# LOC100795933 (Phosphoglycerate kinase), Glycine max

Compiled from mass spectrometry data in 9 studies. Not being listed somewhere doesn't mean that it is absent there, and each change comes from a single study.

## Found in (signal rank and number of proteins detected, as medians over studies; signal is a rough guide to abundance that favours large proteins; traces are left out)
  root | no. 68 of 5500 (1 study)
  leaf (Glycine max with Tetranychus urticae) | no. 31 of 840 (1 study)
  leaf | no. 72 of 1800 (4 studies, 9 to 130)
  seed | no. 210 of 3500 (1 study)
  miso (microbial community with Glycine max) | no. 180 of 1200 (1 study)
  tempeh (microbial community with Glycine max) | no. 240 of 1100 (1 study)
  tofu | no. 290 of 1300 (1 study)
  radicle | no. 550 of 3100 (1 study)
  alternative protein food | no. 720 of 4300 (1 study)